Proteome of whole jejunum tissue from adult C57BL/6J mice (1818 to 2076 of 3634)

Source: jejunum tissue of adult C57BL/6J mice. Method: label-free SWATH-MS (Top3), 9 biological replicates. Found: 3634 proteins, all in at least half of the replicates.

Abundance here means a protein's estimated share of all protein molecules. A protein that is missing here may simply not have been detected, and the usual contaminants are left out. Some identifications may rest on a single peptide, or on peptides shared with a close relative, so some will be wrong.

Rmdn3: 110 ppm; Arhgef40: 110 ppm; Cyp2d26: 110 ppm; Bcl2l15: 110 ppm; Pspc1: 110 ppm; Gtpbp4: 110 ppm; Creg1: 110 ppm; Mrps23: 110 ppm; Ppp3ca: 110 ppm; Rpa3: 110 ppm; Rps6ka3: 110 ppm; Mrps22: 110 ppm; Serpina1e: 110 ppm; Acbd3: 110 ppm; Ap1s1: 110 ppm; Usp10: 110 ppm; Ctps1: 110 ppm; Dynlrb1: 110 ppm.
Ptgr2: 110 ppm; Nhsl1: 110 ppm; Gar1: 110 ppm; Arhgef16: 110 ppm; Lin7c: 110 ppm; Rasa4: 110 ppm; Ttc38: 110 ppm; Jpt1: 110 ppm; Pnpo: 110 ppm; Scamp3: 110 ppm; Lamtor2: 110 ppm; Faf2: 110 ppm; Rer1: 110 ppm; Nup50: 110 ppm; Afdn: 110 ppm; Fip1l1: 110 ppm; Taco1: 110 ppm; Gvin1: 110 ppm.
Gcn1: 110 ppm; Cops8: 110 ppm; Trip10: 110 ppm; Dctn4: 110 ppm; Osgep: 110 ppm; Copg2: 110 ppm; Crat: 110 ppm; Stxbp2: 100 ppm; Lnpep: 100 ppm; Snx4: 100 ppm; C1qbp: 100 ppm; Nup37: 100 ppm; Gorasp2: 100 ppm; Cept1: 100 ppm; Ermp1: 100 ppm; Nudcd2: 100 ppm; Cox7a1: 100 ppm; Adh1: 100 ppm.
Trpm4: 100 ppm; Fam98b: 100 ppm; Denr: 100 ppm; Fdx1: 100 ppm; Psmg1: 100 ppm; Kpna2: 100 ppm; Cops6: 100 ppm; Faah: 100 ppm; Arl1: 100 ppm; G3bp2: 100 ppm; Fblim1: 100 ppm; Nes: 100 ppm; Tsn: 100 ppm; Pgap1: 100 ppm; Ccdc22: 100 ppm; Acaca: 100 ppm; Ogt: 100 ppm; Bche: 100 ppm.
Khk: 100 ppm; Ubxn1: 100 ppm; Hgs: 100 ppm; Pdhx: 100 ppm; Slc25a13: 100 ppm; Mrpl9: 100 ppm; Chordc1: 100 ppm; Emc2: 100 ppm; Plin4: 100 ppm; Lims1: 100 ppm; Huwe1: 100 ppm; Sec23ip: 100 ppm; Mrps5: 100 ppm; Papola: 100 ppm; Pabpn1: 100 ppm; Atp1b3: 100 ppm; Rpa2: 100 ppm; Trim25: 100 ppm.
Clpx: 100 ppm; Dnajc9: 100 ppm; Dis3: 100 ppm; Ahsg: 100 ppm; Ddx39a: 100 ppm; Vta1: 100 ppm; Aadac: 100 ppm; Smarcc2: 100 ppm; Fbln1: 100 ppm; Abcb10: 100 ppm; Pxn: 100 ppm; Npm3: 100 ppm; Clps: 100 ppm; Lrp1: 100 ppm; Apoa2: 99 ppm; Ubqln1: 99 ppm; Sntb2: 99 ppm; Srprb: 99 ppm.
Gak: 99 ppm; Sh3glb1: 99 ppm; Pcnp: 99 ppm; Arfgap3: 98 ppm; Lyz1: 98 ppm; Lamtor1: 98 ppm; Serpina1d: 98 ppm; Prps1: 98 ppm; Pttg1ip: 98 ppm; Smarce1: 98 ppm; Fads2: 98 ppm; Fabp5: 97 ppm; Msh6: 97 ppm; Gng5: 97 ppm; Stoml2: 97 ppm; Uap1: 97 ppm; Wdr74: 97 ppm; Ppm1g: 97 ppm.
Nucb2: 97 ppm; Rdh7: 97 ppm; Emc7: 97 ppm; Bak1: 97 ppm; Ap1g1: 96 ppm; Rprd1b: 96 ppm; Olfm4: 96 ppm; Mrpl41: 96 ppm; Cab39: 96 ppm; Mrps28: 96 ppm; Nup62: 96 ppm; Col15a1: 96 ppm; Guca2b: 96 ppm; Cd74: 96 ppm; Sart1: 96 ppm; Rpa1: 96 ppm; Ak4: 96 ppm; Htatsf1: 96 ppm.
Glrx5: 96 ppm; Igf2bp2: 95 ppm; Emc8: 95 ppm; Fam136a: 95 ppm; Tnpo1: 95 ppm; Akap12: 95 ppm; Cops2: 95 ppm; Dhrs7: 95 ppm; Hibch: 95 ppm; Pdzd11: 95 ppm; Mesd: 95 ppm; Btf3: 95 ppm; Src: 95 ppm; Asph: 95 ppm; Mptx1: 95 ppm; Luc7l2: 95 ppm; Slc35b2: 95 ppm; Nckap1: 95 ppm.
Keap1: 95 ppm; Rock2: 94 ppm; Ddah1: 94 ppm; Srrm1: 94 ppm; Pcbd2: 94 ppm; Zranb2: 94 ppm; Hsd17b2: 94 ppm; Rad21: 94 ppm; Marcks: 94 ppm; Kif2a: 94 ppm; Ufd1: 94 ppm; Kpna3: 94 ppm; Itgav: 94 ppm; Psmf1: 94 ppm; Slc16a1: 94 ppm; H1-3: 94 ppm; Gcat: 94 ppm; Gucy2c: 94 ppm.
Pef1: 94 ppm; Gns: 94 ppm; Diaph1: 94 ppm; Arl2: 93 ppm; Psip1: 93 ppm; Usp47: 93 ppm; Gnpda1: 93 ppm; Cfdp1: 93 ppm; Prpf31: 93 ppm; Rfc2: 93 ppm; Sec63: 93 ppm; Actn2: 93 ppm; Hnf4a: 93 ppm; Grb2: 93 ppm; Smim24: 93 ppm; Ak1: 92 ppm; Pcyox1: 92 ppm; Ppig: 92 ppm.
Hsbp1: 92 ppm; Ppm1a: 92 ppm; Acadsb: 92 ppm; Exosc9: 92 ppm; Swap70: 92 ppm; Htra2: 92 ppm; Gpat3: 92 ppm; Nup214: 92 ppm; Ddx18: 92 ppm; Hpgd: 92 ppm; Ostc: 91 ppm; Atp6v1f: 91 ppm; Arhgef1: 91 ppm; Pin4: 91 ppm; Pon2: 91 ppm; Ndrg1: 91 ppm; Opa1: 91 ppm; Slc10a2: 91 ppm.
Atxn1l: 91 ppm; Klc4: 91 ppm; Ppp4r2: 91 ppm; Snap29: 91 ppm; Gstt3: 90 ppm; Uba3: 90 ppm; Uchl3: 90 ppm; Zc3hav1: 90 ppm; Defa5: 90 ppm; H6pd: 90 ppm; Tmem30b: 90 ppm; Dnah3: 90 ppm; Otud4: 90 ppm; Gmfb: 90 ppm; Tax1bp3: 90 ppm; Kdsr: 90 ppm; Luc7l3: 89 ppm; Igbp1: 89 ppm.
Tmigd1: 89 ppm; Mmut: 89 ppm; Timm8a1: 89 ppm; Fkbp5: 89 ppm; Srpra: 89 ppm; Ufm1: 89 ppm; Nup107: 89 ppm; Tbcd: 89 ppm; Polr2b: 89 ppm; Dap3: 89 ppm; Timm8b: 89 ppm; Pfdn6: 89 ppm; Eif1ax: 88 ppm; Lrrfip2: 88 ppm; Impa2: 88 ppm; Gstt2: 88 ppm; Fxr1: 88 ppm; Gnaq: 88 ppm.
Ndufb2: 88 ppm; Epdr1: 88 ppm; Tsnax: 88 ppm; Oxsr1: 87 ppm; Tmx2: 87 ppm; Tsg101: 87 ppm; Vwa8: 87 ppm.